# Tmx1 – Thioredoxin-related transmembrane protein 1, Rattus norvegicus [Q52KJ9]

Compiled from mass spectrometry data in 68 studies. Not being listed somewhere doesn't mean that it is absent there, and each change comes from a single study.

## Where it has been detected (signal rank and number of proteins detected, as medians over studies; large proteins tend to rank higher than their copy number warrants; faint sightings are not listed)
- oligodendrocyte precursor cells	no. 420 of 3400 (1 study)
- cultured neuronal cells	no. 610 of 6300 (1 study)
- R28 cells	no. 520 of 4200 (1 study)
- INS-1E cells	no. 840 of 10000 (1 study)
- bone marrow mesenchymal stromal cells	no. 740 of 7300 (1 study)
- cortical neurons	no. 510 of 3300 (2 studies, 470 to 550)
- PC12 cells	no. 700 of 3600 (1 study)
- spermatids	no. 780 of 4200 (1 study)
- NR8383 cells	no. 950 of 6000 (1 study)
- ependymal cells	no. 440 of 1100 (1 study)
- spermatocytes	no. 890 of 4300 (1 study)
- Sertoli cells	no. 980 of 4400 (1 study)
- medial prefrontal cortex	no. 1000 of 4500 (1 study)
- cerebral cortex	no. 990 of 3900 (1 study)
- C6 cells	no. 440 of 770 (1 study)
- blood	no. 620 of 1400 (1 study)
- testis	no. 1100 of 4400 (2 studies, 930 to 1300)
- astrocytes	no. 1000 of 3700 (1 study)
- medial amygdala	no. 1200 of 4500 (1 study)
- atrial cardiomyocytes	no. 1300 of 4400 (1 study)
- brain	no. 1200 of 3600 (4 studies, 880 to 1400)
- primitive heart tube	no. 1800 of 7100 (1 study)
- glomerulus	no. 1700 of 6200 (1 study)
- cardiac fibroblasts	no. 1100 of 2800 (1 study)
- nucleus accumbens	no. 1700 of 5900 (2 studies, 1300 to 2000)
- cerebellum molecular layer	no. 1600 of 5100 (1 study)
- cardiomyocytes	no. 1400 of 4000 (3 studies, 880 to 1500)
- hippocampus	no. 1600 of 4600 (8 studies, middle half 1400 to 1700)
- heart primordium	no. 2000 of 7200 (1 study)
- kidney tubules	no. 1900 of 5900 (1 study)
- kidney	no. 2100 of 7300 (3 studies, 2000 to 2500)
- spinal cord	no. 2000 of 6700 (2 studies, 1500 to 2500)
- frontal cortex	no. 2000 of 5800 (2 studies, 1900 to 2200)
- left atrium	no. 2000 of 5600 (1 study)
- cerebellar white matter	no. 1900 of 4900 (1 study)
- lung	no. 2400 of 7600 (2 studies, 1900 to 2900)
- INS-1 cells	no. 2000 of 5000 (1 study)
- primary hepatocytes	no. 1300 of 2200 (1 study)
- neocortex	no. 1600 of 3300 (1 study)
- right atrium	no. 2200 of 5700 (1 study)
- thymus	no. 1900 of 3800 (1 study)
- cardiomyocyte-neuron co-culture	no. 1500 of 2500 (1 study)
- left ventricle	no. 2300 of 5400 (1 study)
- trigeminal ganglion	no. 2300 of 4800 (1 study)
- right ventricle	no. 2400 of 5300 (1 study)
- neurointermediate lobe of pituitary	no. 2900 of 7400 (2 studies, 1900 to 4000)
- skeletal muscle	no. 2000 of 3400 (1 study)
- RCS cells	no. 2000 of 3400 (1 study)
- liver	no. 2200 of 3900 (6 studies, 1800 to 3100)
- heart left ventricle	no. 2100 of 3600 (2 studies, 1600 to 2600)
- heart	no. 3100 of 5400 (4 studies, 2700 to 3600)

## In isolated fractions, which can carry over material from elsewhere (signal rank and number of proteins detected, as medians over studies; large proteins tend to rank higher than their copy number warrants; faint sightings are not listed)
- L6 myoblasts, membranes	no. 160 of 6200 (1 study)
- INS-1E cells, membranes	no. 550 of 9300 (1 study)
- brain, synaptic vesicles	no. 330 of 3200 (1 study)
- liver, microsomes	no. 990 of 5400 (1 study)
- frontal cortex, synaptosomes	no. 1400 of 6700 (1 study)
- INS-1E cells, nucleus	no. 2000 of 9300 (1 study)

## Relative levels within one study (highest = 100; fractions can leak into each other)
- testis 100, lung 53, skeletal muscle 47, kidney 38
- fractions of INS-1E cells: membranes 100, whole 62, nucleus 22

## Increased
- angiotumoroid (tumor cells plus microvascular fragments) vs microvascular fragment spheroid, in angiotumoroids of primary rat breast tumor cells co-cultured with adipose-derived microvascular fragments in low-attachment culture vs spheroids of rat adipose-derived microvascular fragments grown in low-attachment culture: 1.7x (n=4)
- Tbx18 transduction vs GFP transduction, in neonatal rat ventricular myocytes in culture: 1.3x (n=5)

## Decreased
- 3 days of differentiation vs undifferentiated myoblasts, in membrane-enriched fraction of rat L6 myoblast cell line differentiated into myotubes: 1.6x (n=3)
- 7-day myotubes vs undifferentiated myoblasts, in membrane-enriched fraction of rat L6 myoblast cell line differentiated into myotubes: 2.2x (n=3)

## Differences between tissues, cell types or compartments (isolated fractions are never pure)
- synaptic vesicle fraction vs synaptosome fraction, in Rattus norvegicus brain: 3.6x lower (n=3)
- brain vs liver, in Rattus norvegicus: 2x higher (n=3)
- C6 glioma cells vs astrocytes, in Rattus norvegicus: 1.9x higher (n=11)
- nucleus vs total lysate, in Rattus norvegicus INS-1E cells: 2.8x lower (n=3)
- testis vs kidney, in Rattus norvegicus: 2.7x higher (n=4)